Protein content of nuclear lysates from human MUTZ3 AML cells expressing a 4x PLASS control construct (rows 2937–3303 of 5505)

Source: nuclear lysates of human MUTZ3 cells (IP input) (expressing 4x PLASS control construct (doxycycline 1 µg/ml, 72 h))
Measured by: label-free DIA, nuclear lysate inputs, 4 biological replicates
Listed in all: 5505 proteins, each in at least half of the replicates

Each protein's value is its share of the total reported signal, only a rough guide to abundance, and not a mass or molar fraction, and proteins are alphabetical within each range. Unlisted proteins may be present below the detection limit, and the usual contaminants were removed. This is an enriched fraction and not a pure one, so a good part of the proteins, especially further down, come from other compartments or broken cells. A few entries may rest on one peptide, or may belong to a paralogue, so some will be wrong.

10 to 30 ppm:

| gene name | protein |
| --- | --- |
| A0A8I5KWQ7 | readthrough, FERM domain-containing protein |
| ABCB10 | ATP-binding cassette sub-family B member 10, mitochondrial |
| ABCD3 | ATP-binding cassette sub-family D member 3 |
| ABT1 | Activator of basal transcription 1 |
| ACBD3 | Golgi resident protein GCP60 |
| ACE | Angiotensin-converting enzyme |
| ACYP1 | Acylphosphatase-1 |
| ADAP1 | Arf-GAP with dual PH domain-containing protein 1 |
| ADK | Adenosine kinase |
| ADSL | Adenylosuccinate lyase |
| AFDN | Afadin |
| AHCYL1 | S-adenosylhomocysteine hydrolase-like protein 1 |
| ALG5 | Dolichyl-phosphate beta-glucosyltransferase |
| AMPD2 | AMP deaminase 2 |
| ANLN | Anillin |
| APEH | Acylamino-acid-releasing enzyme |
| ARHGAP10 | Rho GTPase-activating protein 10 |
| ARMC10 | Armadillo repeat-containing protein 10 |
| ATP6V1E1 | V-type proton ATPase subunit E 1 |
| ATXN7 | Ataxin-7 |
| BCKDK | Branched-chain alpha-ketoacid dehydrogenase kinase |
| BCOR | BCL-6 corepressor |
| BOP1 | Ribosome biogenesis protein BOP1 |
| BRIX1 | Ribosome biogenesis protein BRX1 homolog |
| C15orf40 | UPF0235 protein C15orf40 |
| C2CD5 | C2 domain-containing protein 5 |
| C3orf33 | Protein C3orf33 |
| C8orf82 | UPF0598 protein C8orf82 |
| CASKIN2 | Caskin-2 |
| CBX8 | Chromobox protein homolog 8 |
| CCDC25 | Coiled-coil domain-containing protein 25 |
| CCDC97 | Coiled-coil domain-containing protein 97 |
| CCNL1 | Cyclin-L1 |
| CCNT2 | Cyclin-T2 |
| CCT8 | T-complex protein 1 subunit theta |
| CD34 | Hematopoietic progenitor cell antigen CD34 |
| CD99 | CD99 antigen |
| CDKN1B | Cyclin-dependent kinase inhibitor 1B |
| CENPF | Centromere protein F |
| CHD5 | Chromodomain-helicase-DNA-binding protein 5 |
| CIC | Protein capicua homolog |
| CLPTM1 | Putative lipid scramblase CLPTM1 |
| CLPTM1L | Isoform of Q96KA5, Cisplatin resistance related protein CRR9p, isoform CRA_c |
| CMC2 | COX assembly mitochondrial protein 2 homolog |
| CMPK1 | UMP-CMP kinase |
| COPG2 | Coatomer subunit gamma-2 |
| COPS7A | COP9 signalosome complex subunit 7a |
| COPS7B | COP9 signalosome complex subunit 7b |
| COX7A2L | Cytochrome c oxidase subunit 7A2-like, mitochondrial |
| CPNE1 | Copine-1 |
| CSNK1E | Casein kinase I isoform epsilon |
| CSNK1G3 | Casein kinase I isoform gamma-3 |
| CTSB | Cathepsin B |
| CTSC | Dipeptidyl peptidase 1 |
| CWF19L2 | CWF19-like protein 2 |
| CYB5A | Cytochrome b5 |
| DAPK3 | Death-associated protein kinase 3 |
| DBN1 | Drebrin |
| DBR1 | Lariat debranching enzyme |
| DCTN4 | Dynactin subunit 4 |
| DEAF1 | Deformed epidermal autoregulatory factor 1 homolog |
| DGKA | Diacylglycerol kinase alpha |
| DNAJA3 | DnaJ homolog subfamily A member 3, mitochondrial |
| DOCK10 | Dedicator of cytokinesis protein 10 |
| DOCK7 | Dedicator of cytokinesis protein 7 |
| DPM3 | Dolichol-phosphate mannosyltransferase subunit 3 |
| DSN1 | Kinetochore-associated protein DSN1 homolog |
| DYNLT1 | Dynein light chain Tctex-type 1 |
| EBF3 | Transcription factor COE3 |
| EDC4 | Enhancer of mRNA-decapping protein 4 |
| EI24 | Etoposide-induced protein 2.4 homolog |
| EIF2B2 | Translation initiation factor eIF2B subunit beta |
| EIF3A | Eukaryotic translation initiation factor 3 subunit A |
| EIF3B | Eukaryotic translation initiation factor 3 subunit B |
| EIF3J | Eukaryotic translation initiation factor 3 subunit J |
| EMC3 | ER membrane protein complex subunit 3 |
| EPRS1 | Bifunctional glutamate/proline--tRNA ligase |
| ERAL1 | GTPase Era, mitochondrial |
| ERGIC1 | Endoplasmic reticulum-Golgi intermediate compartment protein 1 |
| EXOC8 | Exocyst complex component 8 |
| FASTKD2 | FAST kinase domain-containing protein 2, mitochondrial |
| FCGR2B | Low affinity immunoglobulin gamma Fc region receptor II-b |
| FCGRT | IgG receptor FcRn large subunit p51 |
| FHOD1 | FH1/FH2 domain-containing protein 1 |
| FIZ1 | Flt3-interacting zinc finger protein 1 |
| FKBP4 | Peptidyl-prolyl cis-trans isomerase FKBP4 |
| FOXN3 | Forkhead box protein N3 |
| FOXO3 | Forkhead box protein O3 |
| FSAF1 | 40S small subunit processome assembly factor 1 |
| FTSJ3 | pre-rRNA 2'-O-ribose RNA methyltransferase FTSJ3 |
| GCDH | Glutaryl-CoA dehydrogenase, mitochondrial |
| GFOD1 | Glucose-fructose oxidoreductase domain-containing protein 1 |
| GHDC | GH3 domain-containing protein |
| GLOD4 | Glyoxalase domain-containing protein 4 |
| GLRX | Glutaredoxin-1 |
| GMFB | Glia maturation factor beta |
| GMNN | Geminin |
| GMPR2 | GMP reductase 2 |
| GNG10 | Guanine nucleotide-binding protein G(I)/G(S)/G(O) subunit gamma-10 |
| GOLGA2 | Golgin subfamily A member 2 |
| GOLGA7 | Golgin subfamily A member 7 |
| GOLPH3 | Golgi phosphoprotein 3 |
| GPAA1 | GPI-anchor transamidase component GPAA1 |
| GPATCH1 | G patch domain-containing protein 1 |
| GPX1 | Glutathione peroxidase 1 |
| GPX4 | Phospholipid hydroperoxide glutathione peroxidase GPX4 |
| GRK6 | G protein-coupled receptor kinase 6 |
| GTF3C6 | General transcription factor 3C polypeptide 6 |
| GTPBP2 | GTP-binding protein 2 |
| GTSE1 | G2 and S phase-expressed protein 1 |
| GUF1 | Translation factor GUF1, mitochondrial |
| HAT1 | Histone acetyltransferase type B catalytic subunit |
| HAUS5 | HAUS augmin-like complex subunit 5 |
| HAUS6 | HAUS augmin-like complex subunit 6 |
| HEXIM1 | Protein HEXIM1 |
| HIBADH | 3-hydroxyisobutyrate dehydrogenase, mitochondrial |
| HMGN4 | High mobility group nucleosome-binding domain-containing protein 4 |
| HOMEZ | Homeobox and leucine zipper protein Homez |
| HOXB4 | Homeobox protein Hox-B4 |
| HSDL2 | Hydroxysteroid dehydrogenase-like protein 2 |
| HSPE1-MOB4 | HSPE1-MOB4 readthrough, 10 kDa heat shock protein, mitochondrial |
| HYOU1 | Hypoxia up-regulated protein 1 |
| IARS2 | Isoleucine--tRNA ligase, mitochondrial |
| IDH3A | Isocitrate dehydrogenase [NAD] subunit alpha, mitochondrial |
| IFIT3 | Interferon-induced protein with tetratricopeptide repeats 3 |
| IFIT5 | Interferon-induced protein with tetratricopeptide repeats 5 |
| IKZF2 | Zinc finger protein Helios |
| IL16 | Pro-interleukin-16 |
| ING2 | Inhibitor of growth protein 2 |
| INO80B | INO80 complex subunit B |
| INTS6L | Integrator complex subunit 6-like |
| ISG20L2 | Interferon-stimulated 20 kDa exonuclease-like 2 |
| ITGA5 | Integrin alpha-5 |
| ITGB1BP1 | Integrin beta-1-binding protein 1 |
| ITPR2 | Inositol 1,4,5-trisphosphate-gated calcium channel ITPR2 |
| JAK1 | Tyrosine-protein kinase JAK1 |
| JAM3 | Junctional adhesion molecule C |
| JOSD1 | Isoform of Q15040, ubiquitinyl hydrolase 1 |
| KANSL2 | KAT8 regulatory NSL complex subunit 2 |
| KAT7 | Histone acetyltransferase KAT7 |
| KATNA1 | Katanin p60 ATPase-containing subunit A1 |
| KCNN1 | Small conductance calcium-activated potassium channel protein 1 |
| KIF23 | Kinesin-like protein KIF23 |
| KLHDC4 | Kelch domain-containing protein 4 |
| KLHL7 | Kelch-like protein 7 |
| KPNA6 | Importin subunit alpha-7 |
| LACTB | Serine beta-lactamase-like protein LACTB, mitochondrial |
| LCLAT1 | Lysocardiolipin acyltransferase 1 |
| LSM14B | Protein LSM14 homolog B |
| LYPLA1 | Acyl-protein thioesterase 1 |
| LZIC | Protein LZIC |
| MAD2L1BP | MAD2L1-binding protein |
| MAIP1 | m-AAA protease-interacting protein 1, mitochondrial |
| MAN1B1 | Endoplasmic reticulum mannosyl-oligosaccharide 1,2-alpha-mannosidase |
| MAP4K1 | Mitogen-activated protein kinase kinase kinase kinase 1 |
| MAT2A | S-adenosylmethionine synthase isoform type-2 |
| MCCC1 | Methylcrotonoyl-CoA carboxylase subunit alpha, mitochondrial |
| MECOM | Isoform of Q03112, Histone-lysine N-methyltransferase MECOM |
| MED13 | Mediator of RNA polymerase II transcription subunit 13 |
| MED26 | Mediator of RNA polymerase II transcription subunit 26 |
| MEPCE | 7SK snRNA methylphosphate capping enzyme |
| METTL14 | N(6)-adenosine-methyltransferase non-catalytic subunit METTL14 |
| MFF | Mitochondrial fission factor |
| MFN2 | Mitofusin-2 |
| MGA | MAX gene-associated protein |
| MGAT1 | Alpha-1,3-mannosyl-glycoprotein 2-beta-N-acetylglucosaminyltransferase |
| MICOS10 | MICOS complex subunit MIC10 |
| MIF4GD | MIF4G domain-containing protein |
| MLYCD | Malonyl-CoA decarboxylase, mitochondrial |
| MNT | Max-binding protein MNT |
| MRM2 | rRNA methyltransferase 2, mitochondrial |
| MRPL35 | Large ribosomal subunit protein bL35m |
| MRTFA | Myocardin-related transcription factor A |
| MSL1 | Male-specific lethal 1 homolog |
| MTIF2 | Translation initiation factor IF-2, mitochondrial |
| MTM1 | Myotubularin |
| MTRES1 | Mitochondrial transcription rescue factor 1 |
| MVB12A | Multivesicular body subunit 12A |
| MVD | Diphosphomevalonate decarboxylase |
| MYB | Transcriptional activator Myb |
| NACC1 | Nucleus accumbens-associated protein 1 |
| NCOR1 | Nuclear receptor corepressor 1 |
| NDUFAF1 | Complex I intermediate-associated protein 30, mitochondrial |
| NDUFB7 | NADH dehydrogenase [ubiquinone] 1 beta subcomplex subunit 7 |
| NDUFS8 | NADH dehydrogenase [ubiquinone] iron-sulfur protein 8, mitochondrial |
| NEMF | Ribosome quality control complex subunit NEMF |
| NEMP1 | Nuclear envelope integral membrane protein 1 |
| NFATC2IP | NFATC2-interacting protein |
| NGDN | Neuroguidin |
| NHSL2 | NHS-like protein 2 |
| NKIRAS2 | NF-kappa-B inhibitor-interacting Ras-like protein 2 |
| NMD3 | 60S ribosomal export protein NMD3 |
| NOL7 | U3 small nucleolar RNA-associated protein NOL7 |
| NOP14 | Nucleolar protein 14 |
| NPC2 | NPC intracellular cholesterol transporter 2 |
| NPEPPS | Puromycin-sensitive aminopeptidase |
| NRF1 | Nuclear respiratory factor 1 |
| NSD2 | Histone-lysine N-methyltransferase NSD2 |
| NUDT5 | ADP-sugar pyrophosphatase |
| NUMBL | Numb-like protein |
| NUP153 | Nuclear pore complex protein Nup153 |
| NUP43 | Nucleoporin Nup43 |
| NUTF2 | Nuclear transport factor 2 |
| NXT1 | NTF2-related export protein 1 |
| OTUB1 | Ubiquitin thioesterase OTUB1 |
| PAWR | PRKC apoptosis WT1 regulator protein |
| PBXIP1 | Pre-B-cell leukemia transcription factor-interacting protein 1 |
| PCGF1 | Polycomb group RING finger protein 1 |
| PCNT | Pericentrin |
| PDCD7 | Programmed cell death protein 7 |
| PFKL | ATP-dependent 6-phosphofructokinase, liver type |
| PHGDH | D-3-phosphoglycerate dehydrogenase |
| PHRF1 | PHD and RING finger domain-containing protein 1 |
| PI4KA | Phosphatidylinositol 4-kinase alpha |
| PIK3C2B | Phosphatidylinositol 4-phosphate 3-kinase C2 domain-containing subunit beta |
| PIP4K2C | Phosphatidylinositol 5-phosphate 4-kinase type-2 gamma |
| PIP5K1A | Phosphatidylinositol 4-phosphate 5-kinase type-1 alpha |
| PITHD1 | PITH domain-containing protein 1 |
| PLIN3 | Perilipin-3 |
| PM20D2 | Xaa-Arg dipeptidase |
| PMS1 | PMS1 protein homolog 1 |
| POLD2 | DNA polymerase delta subunit 2 |
| POLG2 | DNA polymerase subunit gamma-2 |
| PPAN | Suppressor of SWI4 1 homolog |
| PPP1R12C | Protein phosphatase 1 regulatory subunit 12C |
| PPP2R2A | Serine/threonine-protein phosphatase 2A 55 kDa regulatory subunit B alpha isoform |
| PPP3R1 | Calcineurin subunit B type 1 |
| PPP6C | Serine/threonine-protein phosphatase 6 catalytic subunit |
| PPT1 | Palmitoyl-protein thioesterase 1 |
| PRAM1 | PML-RARA-regulated adapter molecule 1 |
| PSD4 | PH and SEC7 domain-containing protein 4 |
| PSMA5 | Proteasome subunit alpha type-5 |
| PSMB1 | Proteasome subunit beta type-1 |
| PSMC2 | 26S proteasome regulatory subunit 7 |
| PSMD13 | 26S proteasome non-ATPase regulatory subunit 13 |
| PSMD8 | 26S proteasome non-ATPase regulatory subunit 8 |
| PSMG2 | Proteasome assembly chaperone 2 |
| PSTPIP2 | Proline-serine-threonine phosphatase-interacting protein 2 |
| PTGES2 | Prostaglandin E synthase 2 |
| PTK2B | Protein-tyrosine kinase 2-beta |
| PTP4A1 | Protein tyrosine phosphatase type IVA 1 |
| PTRHD1 | Putative peptidyl-tRNA hydrolase PTRHD1 |
| PUM3 | Pumilio homolog 3 |
| PWWP3A | PWWP domain-containing DNA repair factor 3A |
| QSER1 | Isoform of Q2KHR3, Glutamine and serine-rich protein 1 |
| RAB3GAP2 | Rab3 GTPase-activating protein non-catalytic subunit |
| RAB5B | Ras-related protein Rab-5B |
| RBL2 | Retinoblastoma-like protein 2 |
| RBM15B | Putative RNA-binding protein 15B |
| RBM19 | Probable RNA-binding protein 19 |
| RBM34 | RNA-binding protein 34 |
| RBMXL1 | RNA binding motif protein, X-linked-like-1 |
| RCSD1 | CapZ-interacting protein |
| RDH13 | Retinol dehydrogenase 13 |
| RDH14 | Retinol dehydrogenase 14 |
| REST | RE1-silencing transcription factor |
| REXO4 | RNA exonuclease 4 |
| RFT1 | Man(5)GlcNAc(2)-PP-dolichol translocation protein RFT1 |
| RFXANK | DNA-binding protein RFXANK |
| RGS19 | Regulator of G-protein signaling 19 |
| RHOT1 | Mitochondrial Rho GTPase 1 |
| RIF1 | Telomere-associated protein RIF1 |
| RMDN3 | Regulator of microtubule dynamics protein 3 |
| RMI1 | RecQ-mediated genome instability protein 1 |
| RNF168 | E3 ubiquitin-protein ligase RNF168 |
| RPAP3 | RNA polymerase II-associated protein 3 |
| RPS6KA4 | Ribosomal protein S6 kinase alpha-4 |
| RTN3 | Reticulon-3 |
| S100B | Protein S100-B |
| SAP30L | Histone deacetylase complex subunit SAP30L |
| SAR1A | Small COPII coat GTPase SAR1A |
| SARS2 | Serine--tRNA ligase, mitochondrial |
| SCAF11 | Protein SCAF11 |
| SDE2 | Splicing regulator SDE2 |
| SEC31A | Protein transport protein Sec31A |
| SERPING1 | Plasma protease C1 inhibitor |
| SFXN4 | Sideroflexin-4 |
| SIN3B | Paired amphipathic helix protein Sin3b |
| SKA3 | Spindle and kinetochore-associated protein 3 |
| SKAP2 | Src kinase-associated phosphoprotein 2 |
| SLBP | Histone RNA hairpin-binding protein |
| SLC16A1 | Monocarboxylate transporter 1 |
| SLC25A19 | Mitochondrial thiamine pyrophosphate carrier |
| SLC27A2 | Long-chain fatty acid transport protein 2 |
| SMAP | Small acidic protein |
| SNX8 | Sorting nexin-8 |
| SP2 | Transcription factor Sp2 |
| SPAG7 | Sperm-associated antigen 7 |
| SPATA20 | Spermatogenesis-associated protein 20 |
| SPC25 | Kinetochore protein Spc25 |
| SPECC1 | Cytospin-B |
| SPEN | Msx2-interacting protein |
| SPTLC1 | Serine palmitoyltransferase 1 |
| SPTLC2 | Serine palmitoyltransferase 2 |
| SRA1 | Steroid receptor RNA activator 1 |
| SREK1IP1 | Protein SREK1IP1 |
| SRPK1 | SRSF protein kinase 1 |
| SS18 | Protein SSXT |
| SSBP2 | Single-stranded DNA-binding protein 2 |
| SSBP3 | Single-stranded DNA-binding protein 3 |
| STK38 | Serine/threonine-protein kinase 38 |
| STT3A | Dolichyl-diphosphooligosaccharide--protein glycosyltransferase subunit STT3A |
| SUCLG1 | Succinate--CoA ligase [ADP/GDP-forming] subunit alpha, mitochondrial |
| SVEP1 | Sushi, von Willebrand factor type A, EGF and pentraxin domain-containing protein 1 |
| SYNE1 | Nesprin-1 |
| SYNGR2 | Synaptogyrin-2 |
| TAF11 | Transcription initiation factor TFIID subunit 11 |
| TAF9B | Transcription initiation factor TFIID subunit 9B |
| TAGLN3 | Transgelin-3 |
| TAMM41 | Phosphatidate cytidylyltransferase, mitochondrial |
| TAPT1 | Transmembrane anterior posterior transformation protein 1 homolog |
| TBC1D24 | TBC1 domain family member 24 |
| TBCB | Tubulin-folding cofactor B |
| TBL2 | Transducin beta-like protein 2 |
| TBRG4 | FAST kinase domain-containing protein 4 |
| TCAF1 | TRPM8 channel-associated factor 1 |
| TCEANC2 | Transcription elongation factor A N-terminal and central domain-containing protein 2 |
| TENT4B | Terminal nucleotidyltransferase 4B |
| TERF1 | Telomeric repeat-binding factor 1 |
| TES | Testin |
| TFB1M | Dimethyladenosine transferase 1, mitochondrial |
| TFB2M | Dimethyladenosine transferase 2, mitochondrial |
| TFDP2 | Transcription factor Dp-2 |
| TIPRL | TIP41-like protein |
| TK1 | Thymidine kinase, cytosolic |
| TM9SF3 | Transmembrane 9 superfamily member 3 |
| TM9SF4 | Transmembrane 9 superfamily member 4 |
| TMEM43 | Transmembrane protein 43 |
| TNFAIP8 | Tumor necrosis factor alpha-induced protein 8 |
| TNFAIP8L2 | Tumor necrosis factor alpha-induced protein 8-like protein 2 |
| TNPO2 | Transportin-2 |
| TNPO3 | Transportin-3 |
| TRAM1 | Translocating chain-associated membrane protein 1 |
| TRMT6 | tRNA (adenine(58)-N(1))-methyltransferase non-catalytic subunit TRM6 |
| TSSC4 | U5 small nuclear ribonucleoprotein TSSC4 |
| TTF2 | Transcription termination factor 2 |
| TXLNG | Gamma-taxilin |
| TXNDC12 | Thioredoxin domain-containing protein 12 |
| TXNRD1 | Thioredoxin reductase 1, cytoplasmic |
| UBA2 | SUMO-activating enzyme subunit 2 |
| UBXN1 | UBX domain-containing protein 1 |
| UHRF2 | E3 ubiquitin-protein ligase UHRF2 |
| UMPS | Uridine 5'-monophosphate synthase |
| UNC13D | Protein unc-13 homolog D |
| URB1 | Nucleolar pre-ribosomal-associated protein 1 |
| USP1 | Ubiquitin carboxyl-terminal hydrolase 1 |
| USP22 | Ubiquitin carboxyl-terminal hydrolase 22 |
| USP5 | Ubiquitin carboxyl-terminal hydrolase 5 |
| UTP3 | Something about silencing protein 10 |
| VPS18 | Vacuolar protein sorting-associated protein 18 homolog |
| WAPL | Wings apart-like protein homolog |
| WDR83 | WD repeat domain-containing protein 83 |
| XPNPEP3 | Xaa-Pro aminopeptidase 3 |
| XPO1 | Exportin-1 |
| ZBTB47 | Zinc finger and BTB domain-containing protein 47 |
| ZC3H14 | Zinc finger CCCH domain-containing protein 14 |
| ZCCHC17 | Zinc finger CCHC domain-containing protein 17 |
| ZFC3H1 | Zinc finger C3H1 domain-containing protein |
| ZFHX3 | Zinc finger homeobox protein 3 |
| ZKSCAN1 | Zinc finger protein with KRAB and SCAN domains 1 |
| ZKSCAN4 | Zinc finger protein with KRAB and SCAN domains 4 |
| ZNF281 | Zinc finger protein 281 |
| ZNF318 | Zinc finger protein 318 |
| ZNF385A | Zinc finger protein 385A |
| ZNF593 | Zinc finger protein 593 |
| ZNF644 | Zinc finger protein 644 |
| ZSCAN26 | Isoform of Q16670, Zinc finger and SCAN domain-containing protein 26 |